## Gallus gallus MYCBP, MYC binding protein

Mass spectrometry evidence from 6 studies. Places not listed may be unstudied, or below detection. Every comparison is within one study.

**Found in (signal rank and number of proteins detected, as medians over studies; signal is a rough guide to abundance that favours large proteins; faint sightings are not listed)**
• liver: #1400 of 5300 (1 study)
• DT40 cells: #2100 of 5100 (2 studies, 1400 to 2700)
• brain: #2500 of 6300 (1 study)
• midbrain: #3600 of 5800 (1 study)

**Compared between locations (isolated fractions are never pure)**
• migrasomes (collagen) vs cell body [Gallus gallus embryo cells]: 1.3-fold lower (n=3)